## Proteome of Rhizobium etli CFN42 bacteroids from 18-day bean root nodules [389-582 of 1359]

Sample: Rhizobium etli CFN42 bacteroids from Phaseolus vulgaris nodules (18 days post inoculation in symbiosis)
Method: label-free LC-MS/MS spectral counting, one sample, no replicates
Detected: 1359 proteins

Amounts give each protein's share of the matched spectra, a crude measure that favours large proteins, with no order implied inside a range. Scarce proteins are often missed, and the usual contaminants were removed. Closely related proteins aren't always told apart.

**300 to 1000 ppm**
A0A7W6Y5G1 (VOC domain-containing protein); addB (AddB); argB (Acetylglutamate kinase); argG (Argininosuccinate synthase); argS (Arginine--tRNA ligase); aroB (3-dehydroquinate synthase); aroG (Phospho-2-dehydro-3-deoxyheptonate aldolase); carB (Carbamoyl phosphate synthase large chain); ccmI-1 (Cytochrome-c-type biogenesis protein CcmI/CycH 1); chvG (histidine kinase); cobW (Cobalamin biosynthesis protein CobW); codA (Cytosine deaminase); cpdB (Bifunctional 2',3'-cyclic nucleotide 2'-phosphodiesterase/3'-nucleotidase); cyaA (Adenylyl cyclase CyaA); cysK (cysteine synthase); dapB-1 (4-hydroxy-tetrahydrodipicolinate reductase); deoC (Deoxyribose-phosphate aldolase); dht (D-hydantoinase/dihydropyrimidinase); dppF (Dipeptide ABC transporter ATP-binding protein DppF); edd (Phosphogluconate dehydratase); engD (Ribosome-binding ATPase YchF); fadJ (Fatty acid oxidation complex subunit alpha FadJ); fixO (Mono-heme cytochrome c); ftsH-1 (ATP-dependent zinc metalloprotease FtsH).
gatA (Glutamyl-tRNA(Gln) amidotransferase subunit A); GGE46_000086 (Glutamine synthetase); GGE46_001599 (Glutamine synthetase); GGE46_001838 (Aryl-alcohol dehydrogenase (NADP+)); GGE46_001966 (NAD(P)-dependent dehydrogenase (Short-subunit alcohol dehydrogenase family)); GGE46_001976 (Outer membrane lipoprotein omp19); GGE46_002251 (Transcriptional regulatory protein ChvI); GGE46_002323 (3-oxoacyl-[acyl-carrier-protein] synthase 2); GGE46_002960 (G3E family GTPase); GGE46_004288 (Two-component system phosphate regulon response regulator OmpR); GGE46_004868 (DUF2934 family protein); GGE46_005330 (Chromosome partitioning protein); GGE46_005566 (DNA-directed RNA polymerase specialized sigma24 family protein); GGE46_005999 (Chromosome partitioning protein); GGE46_006117 (Nitrogenase iron-molybdenum cofactor biosynthesis protein NifE); glgC (Glucose-1-phosphate adenylyltransferase); glmU (Bifunctional protein GlmU); glnE (Bifunctional glutamine synthetase adenylyltransferase/adenylyl-removing enzyme); glpK-2 (Glycerol kinase); gltB (Glutamate synthase large subunit); gltD (Glutamate synthase (NADPH) small subunit); greA (Transcription elongation factor GreA); groEL-3 (Chaperonin GroEL); gsh (Glutamate--cysteine ligase).
gyaR-1 (Glyoxylate reductase 1); hemN-2 (Coproporphyrinogen-III oxidase); hisC-1 (Histidinol-phosphate aminotransferase); hisD (Histidinol dehydrogenase); hisS (Histidine--tRNA ligase); hom (Homoserine dehydrogenase); hrcA (Heat-inducible transcription repressor HrcA); hutF (N-formimino-L-glutamate deiminase); ilvD (Dihydroxy-acid dehydratase); ilvH (Acetolactate synthase small subunit); iolE-1 (Myo-inosose-2 dehydratase 1); ispH (4-hydroxy-3-methylbut-2-enyl diphosphate reductase); katG (Catalase-peroxidase); kbl (2-amino-3-ketobutyrate coenzyme A ligase); kdsA (2-dehydro-3-deoxyphosphooctonate aldolase); lldD-1 (L-lactate dehydrogenase (Cytochrome) 1); lolD (Lipoprotein-releasing system ATP-binding protein LolD); ltaE (L-threonine aldolase); lysS (Lysine--tRNA ligase); map-1 (Methionine aminopeptidase); mdeA (Methionine gamma-lyase); mdh (Malate dehydrogenase); msrA-1 (Peptide methionine sulfoxide reductase MsrA); mutL (DNA mismatch repair protein MutL).
nodG (3-oxoacyl-[acyl-carrier-protein] reductase); nuoI-1 (NADH-quinone oxidoreductase subunit I); NXC12_CH00008 (Inner membrane transporter Tim44-related protein); NXC12_CH00135 (NAD(+) diphosphatase); NXC12_CH00184 (Oligopeptide ABC transporter substrate-binding protein); NXC12_CH00224 (NLPC/P60 domain-containing protein); NXC12_CH00265 (Aldo/keto reductase protein); NXC12_CH00294 (Dihydrofolate reductase-like protein); NXC12_CH00309 (Glutathione S-transferase protein); NXC12_CH00312 (NAD-dependent nucleoside-diphosphate-sugar epimerase protein); NXC12_CH00541 (Regulator protein); NXC12_CH00855 (Pseudouridine synthase); NXC12_CH00926 (3-methylmercaptopropionyl-CoA dehydrogenase); NXC12_CH00988 (Zinc-ribbon domain-containing protein); NXC12_CH01084 (3-oxoacyl-(Acyl-carrier-protein) reductase protein); NXC12_CH01113 (Glutathione S-transferase protein); NXC12_CH01219 (L,D-transpeptidase domain-containing protein); NXC12_CH01241 (Zn-dependent alcohol dehydrogenase GroES-like protein); NXC12_CH01268 (Transcriptional activator domain-containing protein); NXC12_CH01289 (Amylo-alpha-1,6-glucosidase protein); NXC12_CH01393 (Sugar kinase IolC-like protein); NXC12_CH01560 (L,D-transpeptidase domain-containing protein); NXC12_CH01628 (O-acetylhomoserine aminocarboxypropyltransferase protein); NXC12_CH01649 (Cupin 2 domain-containing protein).
NXC12_CH01808 (Sensor histidine kinase protein); NXC12_CH01872 (Thioredoxin peroxidase); NXC12_CH01908 (Chromosome segregation/condensation ScpB-like protein); NXC12_CH02002 (Glycerophosphoryl diester phosphodiesterase protein); NXC12_CH02074 (FAD-binding monooxygenase protein); NXC12_CH02196 (Uncharacterized protein); NXC12_CH02218 (Parvulin-like PPIase); NXC12_CH02315 (Amino acid ABC transporter substrate-binding protein); NXC12_CH02403 (Phosphoglycerate mutase family protein); NXC12_CH02423 (TolB-like protein); NXC12_CH02477 (Methyltransferase/tetratricopeptide repeat-containing protein); NXC12_CH02516 (Aldo/keto reductase protein); NXC12_CH02564 (HTH-type transcriptional regulator TtuA); NXC12_CH02605 (DUF924 domain-containing protein); NXC12_CH02696 (Beta-lactamase hydrolase-like protein); NXC12_CH02804 (Endonuclease/exonuclease/phosphatase family protein); NXC12_CH02967 (Lysophospholipase protein); NXC12_CH02973 (Aldose 1-epimerase family protein); NXC12_CH03074 (Zinc metallopeptidase protein); NXC12_CH03169 (Aerotolerance regulator domain-containing protein); NXC12_CH03233 (Luciferase-like monooxygenase protein); NXC12_CH03261 (2-oxo-4-hydroxy-4-carboxy-5-ureidoimidazoline decarboxylase); NXC12_CH03270 (LacI family transcriptional regulator protein); NXC12_CH03283 (Fumarylacetoacetate hydrolase protein).
NXC12_CH03342 (Glycosyltransferase family 2 protein); NXC12_CH03424 (Acriflavin resistance protein); NXC12_CH03485 (RND family efflux transporter protein); NXC12_CH03626 (Cell division protein ZapA); NXC12_CH03674 (Pyridoxal phosphate-dependent serine/threonine dehydratase protein); NXC12_CH03681 (N-formylglutamate amidohydrolase protein); NXC12_CH03686 (Oligoendopeptidase PepF/M3 family protein); NXC12_CH03709 (Lysophospholipase protein); NXC12_CH03710 (Histidinol-phosphatase); NXC12_CH03749 (histidine kinase); NXC12_CH03763 (MarR family transcriptional regulator protein); NXC12_CH03846 (Gluconolactonase protein); NXC12_CH03866 (Aldehyde dehydrogenase); NXC12_CH03983 (Hippurate hydrolase protein); NXC12_CH04003 (Translocation and assembly module TamB C-terminal domain-containing protein); NXC12_CH04016 (3-oxoacyl-(Acyl-carrier-protein) reductase protein); NXC12_CH04176 (Glutathione S-transferase protein); NXC12_CH04190 (Peptidase M48 family protein); NXC12_CH04256 (L-serine ammonia-lyase); NXC12_CH04267 (Carbonic anhydrase); NXC12_PA00011 (Aldose 1-epimerase protein); NXC12_PA00033 (Dihydrodipicolinate synthetase-like protein); NXC12_PA00104 (Glutathione S-transferase protein); NXC12_PA00105 (Universal stress UspA-like protein).
NXC12_PA00147 (Sugar ABC transporter substrate-binding protein); NXC12_PA00160 (Oxidoreductase protein); NXC12_PB00052 (Dihydrodipicolinate synthetase-like protein); NXC12_PB00055 (Dimethylmenaquinone methyltransferase protein); NXC12_PB00061 (Thioredoxin reductase); NXC12_PB00123 (DksA/TraR C4-type zinc finger protein); NXC12_PC00040 (Oligopeptide ABC transporter substrate-binding protein); NXC12_PC00128 (Uncharacterized protein); NXC12_PC00446 (L-fuconate dehydratase); NXC12_PC00459 (Nicotinic acid mononucleotide biosynthesis protein); NXC12_PE00008 (3-oxoacyl-(Acyl-carrier-protein) reductase protein); NXC12_PE00370 (DUF763 domain-containing protein); NXC12_PE00417 (LacI family transcriptional regulator protein); NXC12_PE00772 (CBS/BON domain-containing protein); obg (GTPase Obg); ompR-2 (Regulatory protein VirG); pgl (6-phosphogluconolactonase); pheT (Phenylalanine--tRNA ligase beta subunit); phnC (Phosphonate ABC transporter ATP-binding protein PhnC); ppdK (Pyruvate, phosphate dikinase); purA (Adenylosuccinate synthetase); purH (Bifunctional purine biosynthesis protein PurH); purL (Phosphoribosylformylglycinamidine synthase subunit PurL); puuD (gamma-glutamyl-gamma-aminobutyrate hydrolase).
pyrC-1 (Dihydroorotase); Q53013 (Coproporphyrinogen III oxidase); rarA (Replication-associated recombination protein A); rho (Transcription termination factor Rho); rnc (Ribonuclease 3); rpiA (Ribose-5-phosphate isomerase A); rplI (Large ribosomal subunit protein bL9); rplM (Large ribosomal subunit protein uL13); rpoZ (DNA-directed RNA polymerase subunit omega); sucC (Succinate--CoA ligase); sufC (SUF system Fe-S assembly ATPase protein SufC); tgt (Queuine tRNA-ribosyltransferase); thuB-1 (Oxidoreductase protein); thuR (LacI family trehalose/maltose transcription regulator protein); tolQ (Tol-Pal system protein TolQ); trmFO (Methylenetetrahydrofolate--tRNA-(uracil-5-)-methyltransferase TrmFO); trpB (Tryptophan synthase beta chain); tyrC (prephenate dehydrogenase); ubiE (Ubiquinone/menaquinone biosynthesis C-methyltransferase UbiE); ugpC-2 (Sn-glycerol-3-phosphate ABC transporter ATP-binding protein UgpC 2); ugpC-3 (Sn-glycerol-3-phosphate ABC transporter ATP-binding protein UgpC 3); upp (Uracil phosphoribosyltransferase); ureG (Urease accessory protein UreG); uvrD (DNA 3'-5' helicase).
virB9 (VirB9); ydiU (Protein nucleotidyltransferase YdiU).